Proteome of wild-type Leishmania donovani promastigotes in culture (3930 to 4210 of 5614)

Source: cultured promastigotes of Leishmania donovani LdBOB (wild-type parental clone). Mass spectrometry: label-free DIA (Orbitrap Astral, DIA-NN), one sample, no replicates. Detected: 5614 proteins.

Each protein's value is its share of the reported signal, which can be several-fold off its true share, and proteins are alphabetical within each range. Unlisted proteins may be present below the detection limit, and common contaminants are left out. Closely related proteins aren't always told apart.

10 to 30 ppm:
symbol,name
CGC20_0145,Growth-arrest specific micro-tubule binding family protein
CGC20_0370,2OG-Fe(II) oxygenase family protein
CGC20_10550,"Anaphase-promoting complex subunit 5/Tetratricopeptide repeat, putative"
CGC20_10970,Hypothetical_protein_conserved
CGC20_11935,"DNAJ domain protein, putative"
CGC20_12095,Hypothetical_protein_conserved
CGC20_12845,MRP protein-like protein
CGC20_14815,Hypothetical_protein_conserved
CGC20_15875,Rhodanese domain-containing protein
CGC20_1675,"Ubiquitin-conjugating enzyme E2, putative"
CGC20_17090,Alpha/beta hydrolase family protein
CGC20_17720,Cilia- and flagella-associated protein 53
CGC20_18260,Metallo-beta-lactamase family protein
CGC20_20325,Pumilio-family RNA binding repeat protein
CGC20_20510,Serine/threonine-protein phosphatase
CGC20_20555,Hypothetical_protein_conserved
CGC20_21970,Calcineurin b subunit
CGC20_22390,Hypothetical_protein_conserved
CGC20_23205,Hypothetical_protein_conserved
CGC20_24040,Surface antigen-like protein
CGC20_25275,Uncharacterized protein
CGC20_26105,adenylate kinase
CGC20_26310,Hypothetical_protein_conserved
CGC20_26665,Alpha-tubulin N-acetyltransferase
CGC20_27130,Mitochondrial carrier family protein
CGC20_27245,Multicopper oxidase family protein
CGC20_27705,Hypothetical_protein_conserved
CGC20_28765,"Bardet-Biedl syndrome 4 protein, putative"
CGC20_28885,ALG3 family protein
CGC20_28945,Growth-arrest specific micro-tubule binding family protein
CGC20_30580,Protein kinase domain family protein
CGC20_30610,Bacterial transferase hexapeptide (Six repeats) family protein
CGC20_31515,Protein YIF1
CGC20_32410,Hypothetical_protein_conserved
CGC20_3335,Hypothetical_protein_conserved
CGC20_33425,Hypothetical_protein_conserved
CGC20_33980,"CRAL/TRIO domain containing protein, putative"
CGC20_35295,Cysteine protease
CGC20_36445,Hypothetical_protein_conserved
CGC20_37360,Hypothetical_protein_conserved
CGC20_7425,Nuclear cap-binding protein subunit 2
CGC20_7680,Hypothetical_protein_conserved
CGC20_8595,Hypothetical_protein_conserved
CGC21_11380,Cullin protein neddylation domain family protein
CGC21_12230,Uncharacterized protein
CGC21_12310,RING-variant domain family protein
CGC21_12445,"Mitochondrial inner membrane signal peptidase, putative"
CGC21_12490,Uncharacterized protein
CGC21_12775,"Zinc finger protein family member, putative"
CGC21_13590,"Acid phosphatase, putative"
CGC21_13710,Centrosomal protein POC5
CGC21_13880,Cullin family protein
CGC21_14235,NADH dehydrogenase [ubiquinone] 1 alpha subcomplex assembly factor 3
CGC21_14505,"WD domain, G-beta repeat family protein"
CGC21_14590,Uncharacterized protein
CGC21_14620,"Chaperone protein DNAj, putative"
CGC21_14795,Spermidine synthase
CGC21_14930,Uncharacterized protein
CGC21_15160,"Phosphorylated CTD interacting factor 1 WW domain containing protein, putative"
CGC21_15770,ATPase associated with various cellular activities (AAA) family protein
CGC21_16070,Uncharacterized protein
CGC21_16625,phosphatidylinositol 3-kinase
CGC21_16770,Coiled-coil domain-containing protein 153
CGC21_17195,Uncharacterized protein
CGC21_17345,MYCBP-associated family protein
CGC21_18325,Hypothetical tetratricopeptide repeat protein
CGC21_19345,DUF6787 domain-containing protein
CGC21_20105,Tyrosine phosphatase family protein
CGC21_20195,PPR repeat family protein
CGC21_20800,Aquaporin-like protein
CGC21_21015,200 kDa antigen p200
CGC21_21435,Phosphopyruvate hydratase
CGC21_21455,Tetratricopeptide repeat family protein
CGC21_21695,Uncharacterized protein
CGC21_21770,Uncharacterized protein
CGC21_22620,"2, 3-bisphosphoglycerate-independent phosphoglycerate mutase family protein"
CGC21_22715,Protein RFT1 homolog
CGC21_22805,ADP-ribosylglycohydrolase family protein
CGC21_23065,Uncharacterized protein
CGC21_24345,Uncharacterized protein
CGC21_25950,Dihydrouridine synthase (Dus) family protein
CGC21_26090,C2 domain of PTEN tumor-suppressor family protein
CGC21_26520,Vps52 / Sac2 family protein
CGC21_26945,TPR_repeat/Tetratricopeptide_repeat_putative/Pfam:PF13414/Pfam:PF13424/Pfam:PF13374/Pfam:PF13181
CGC21_27695,Zinc-finger of a C2HC-type family protein
CGC21_28840,Uncharacterized protein
CGC21_29230,Calpain cysteine protease family protein
CGC21_30665,"Amino acid transporter, putative"
CGC21_30725,Cyclic nucleotide-binding domain family protein
CGC21_31310,TATA-binding protein interacting (TIP20) family protein
CGC21_31355,Hypothetical_protein_conserved
CGC21_31565,6-phosphofructo-2-kinase family protein
CGC21_32410,Sperm-tail PG-rich repeat family protein
CGC21_32480,Primase zinc finger family protein
CGC21_33450,"Calmodulin, putative"
CGC21_33840,Uncharacterized protein
CGC21_34530,Integral membrane protein
CGC21_35630,Hsp33 family protein
CGC21_36105,Uncharacterized protein
CGC21_36875,EF-hand domain family protein
CGC21_37065,Uncharacterized protein
CGC21_38060,Uncharacterized protein
CGC21_38185,Hypothetical_protein_conserved
CGC21_4325,Cytidylyltransferase family protein
CGC21_4635,Pyridine nucleotide-disulfide oxidoreductase family protein
CGC21_4710,Uncharacterized protein
CGC21_5120,Uncharacterized protein
CGC21_5395,Uncharacterized protein
CGC21_6595,Uncharacterized protein
CGC21_6795,NADPH--hemoprotein reductase
CGC21_7190,LEM3 (Ligand-effect modulator 3) / CDC50 family protein
CGC21_7220,Hypothetical_protein_conserved
CGC21_9135,PH-like domain-containing protein
CGC21_9175,Leucine Rich repeats (2 copies) family protein
LDBPK_010300,"4F5 protein family, putative"
LDBPK_010400,Dymeclin
LDBPK_020390,Integral membrane protein
LDBPK_020550,Uncharacterized protein
LDBPK_030540,Integral membrane protein
LDBPK_030590,Kinase-like protein
LDBPK_030790,"6-phosphofructo-2-kinase/fructose-2, 6-biphosphatase, putative"
LDBPK_030870,"NLI interacting factor-like phosphatase, putative"
LDBPK_040270,"Adenosine monophosphate deaminase, putative"
LDBPK_040920,Uncharacterized protein
LDBPK_050870,Uncharacterized protein
LDBPK_050930,E2 ubiquitin-conjugating enzyme
LDBPK_060380,"Zinc finger C-x8-C-x5-C-x3-H type (And similar), putative"
LDBPK_060690,Proteophosphoglycan ppg4
LDBPK_061000,Protein NO VEIN C-terminal domain-containing protein
LDBPK_070950,Membrane-associated protein
LDBPK_071050,"Protein kinase, putative"
LDBPK_080130,Uncharacterized protein
LDBPK_080640,Uncharacterized protein
LDBPK_081300,"Histone deacetylase, putative"
LDBPK_090780,Uncharacterized protein
LDBPK_091500,"Ubiquinone biosynthesis protein COQ4 homolog, mitochondrial"
LDBPK_100150,"Nucleoside phosphatase, putative"
LDBPK_100550,Uncharacterized protein
LDBPK_100650,"ABC1 family, putative"
LDBPK_100860,Uncharacterized protein
LDBPK_100870,Hypothetical_protein_conserved
LDBPK_110510,"Transcription modulator/accessory protein, putative"
LDBPK_110870,"Kinesin, putative"
LDBPK_110950,Uncharacterized protein
LDBPK_120070,Uncharacterized protein
LDBPK_120920,"Serine peptidase, Clan SC, Family S9D"
LDBPK_130650,C2 domain-containing protein
LDBPK_130710,Succinate dehydrogenase assembly factor 3
LDBPK_130910,Cryptococcal mannosyltransferase 1 family protein
LDBPK_131440,Uncharacterized protein
LDBPK_150300,Uncharacterized protein
LDBPK_150470,Hypothetical_protein_conserved
LDBPK_150980,"Protein phosphatase 2A regulatory subunit, putative"
LDBPK_151160,Uncharacterized protein
LDBPK_160330,FHA domain-containing protein
LDBPK_160640,Peptidyl-prolyl cis-trans isomerase
LDBPK_160740,Endonuclease/Exonuclease/phosphatase family protein
LDBPK_160940,"Snf7, putative"
LDBPK_170270,"Kinesin motor domain containing protein, putative"
LDBPK_180370,Tubulin--tyrosine ligase-like protein 9
LDBPK_180390,Uncharacterized protein
LDBPK_181080,"Vacuolar protein sorting complex subunit, putative"
LDBPK_190580,"Tubulin binding cofactor C, putative"
LDBPK_190890,CAP-Gly domain-containing protein
LDBPK_200300,Enkuring domain-containig protein
LDBPK_210170,"Calpain, putative"
LDBPK_210320,Pentatricopeptide repeat domain family protein
LDBPK_210520,Uncharacterized protein
LDBPK_210750,Hypothetical_protein_conserved
LDBPK_211380,Uncharacterized protein
LDBPK_211870,non-specific serine/threonine protein kinase
LDBPK_220780,"Kinesin, putative"
LDBPK_221510,Uncharacterized protein
LDBPK_231430,Membrane-bound acid phosphatase 2
LDBPK_231970,Neutral sphingomyelinase activation associated factor-like protein
LDBPK_241330,"DNAJ-domain protein, putative"
LDBPK_241730,tRNA/rRNA methyltransferase SpoU type domain-containing protein
LDBPK_242030,Uncharacterized protein
LDBPK_250180,Uncharacterized protein
LDBPK_250620,Raptor N-terminal CASPase-like domain-containing protein
LDBPK_251580,"Protein kinase, putative"
LDBPK_251820,"Mitochondrial RNA binding complex 1 subunit, putative"
LDBPK_252310,COP9 signalosome complex subunit 2
LDBPK_260360,"TPR repeat/Tetratricopeptide repeat, putative"
LDBPK_260820,"RNA-editing complex protein MP100, putative"
LDBPK_261810,C2H2-type domain-containing protein
LDBPK_262070,"SUMO1/Ulp2, putative"
LDBPK_262680,Uncharacterized protein
LDBPK_270110,Hypothetical_protein_conserved
LDBPK_270280,NET domain-containing protein
LDBPK_270810,Uncharacterized protein
LDBPK_271780,Uncharacterized protein
LDBPK_271860,Protein kinase-like protein
LDBPK_272050,Uncharacterized protein
LDBPK_280230,Uncharacterized protein
LDBPK_282090,"Elongation factor G 2, mitochondrial, putative"
LDBPK_290190,RanBP2-type domain-containing protein
LDBPK_290610,DNA helicase
LDBPK_290800,Transmembrane protein
LDBPK_290850,Uncharacterized protein
LDBPK_291560,Uncharacterized protein
LDBPK_291770,"Zn-finger domain protein, putative"
LDBPK_291830,MORN repeat family protein
LDBPK_292020,C2H2-type domain-containing protein
LDBPK_292290,Probable Zinc-ribbon domain-containing protein
LDBPK_292540,Uncharacterized protein
LDBPK_300130,Lysine--tRNA ligase
LDBPK_300310,Uncharacterized protein
LDBPK_300500,Uncharacterized protein
LDBPK_300610,Uncharacterized protein
LDBPK_301000,Gamma tubulin complex component C-terminal domain-containing protein
LDBPK_301130,"Succinate dehydrogenase assembly factor 2, mitochondrial"
LDBPK_301600,PH domain-containing protein
LDBPK_301770,"Intraflagellar transport complex B protein 46 C terminal, putative"
LDBPK_302110,Uncharacterized protein
LDBPK_302270,Phospholipid-transporting ATPase
LDBPK_302730,Arf3-interacting protein 1 N-terminal domain-containing protein
LDBPK_303680,Hypothetical_protein_conserved
LDBPK_310140,Uncharacterized protein
LDBPK_310330,"CRAL/TRIO domain containing protein, putative"
LDBPK_310700,EF-hand domain-containing protein
LDBPK_311030,RRM domain-containing protein
LDBPK_311520,Uncharacterized protein
LDBPK_311710,Uncharacterized protein
LDBPK_311760,Uncharacterized protein
LDBPK_312640,PH domain-containing protein
LDBPK_313100,Uncharacterized protein
LDBPK_320770,Outer_row_dynein-assembly_protein_7/GeneDB:LmjF.3 2.0730
LDBPK_320910,TFIIH basal transcription factor subunit
LDBPK_321490,Uncharacterized protein
LDBPK_321500,Uncharacterized protein
LDBPK_322490,Uncharacterized protein
LDBPK_322630,Uncharacterized protein
LDBPK_323310,OBG-type G domain-containing protein
LDBPK_323610,Dopey N-terminal domain-containing protein
LDBPK_323840,Uncharacterized protein
LDBPK_324030,Uncharacterized protein
LDBPK_330500,Uncharacterized protein
LDBPK_331280,F-box domain-containing protein
LDBPK_331340,Uncharacterized protein
LDBPK_331670,Uncharacterized protein
LDBPK_332090,RNA editing complex protein MP46
LDBPK_332190,"Protein kinase, putative"
LDBPK_333330,Hypothetical_protein_conserved
LDBPK_340040,"DnaJ domain containing protein, putative"
LDBPK_340360,"AAA domain (Dynein-related subfamily)/ATPase family associated with various cellular activities (AAA)/AAA domain containing protein, putative"
LDBPK_340480,Uncharacterized protein
LDBPK_340620,LisH domain-containing protein
LDBPK_341070,"Myosin IB heavy chain, putative"
LDBPK_341400,Leucine Rich repeat family protein
LDBPK_341950,"Dual specificity protein phosphatase, putative"
LDBPK_342280,Uncharacterized protein
LDBPK_342340,SEC7 domain-containing protein
LDBPK_342760,Hypothetical_protein_conserved
LDBPK_343710,Protein-serine/threonine kinase
LDBPK_344160,Serine/threonine-protein kinase TOR
LDBPK_350230,C3H1-type domain-containing protein
LDBPK_350610,Uncharacterized protein
LDBPK_350890,Telomere length regulation protein conserved domain-containing protein
LDBPK_350900,Hypothetical_protein_conserved
LDBPK_351020,non-specific serine/threonine protein kinase
LDBPK_351080,Uncharacterized protein
LDBPK_351710,"Cyclophilin 14, putative"
LDBPK_353400,"Tetrapyrrole (Corrin/Porphyrin) Methylase, putative"
LDBPK_354430,DNA polymerase epsilon catalytic subunit
LDBPK_354730,"Small nuclear RNA gene activation protein (SNAP) 50, putative"
LDBPK_361070,Uncharacterized protein
LDBPK_361080,Uncharacterized protein
LDBPK_361740,"tRNA pseudouridine synthase A, putative"
LDBPK_361770,Mitochondrial inner membrane protease ATP23
LDBPK_362470,"Short-chain dehydrogenase, putative"
LDBPK_363470,"Actin-like protein, putative"
LDBPK_363660,Uncharacterized protein
LDBPK_363860,"Calmodulin, putative"
LDBPK_364820,Uncharacterized protein
LDBPK_364990,Mitochondrial RNA binding complex 1 subunit
LDBPK_365070,"Leucine Rich repeat, putative"
LDBPK_365130,Uncharacterized protein
LDBPK_366010,Rab3-GAP regulatory subunit N-terminal domain-containing protein
LDBPK_366330,"Rab-like GTPase activating protein, putative"
NTH1,Endonuclease III homolog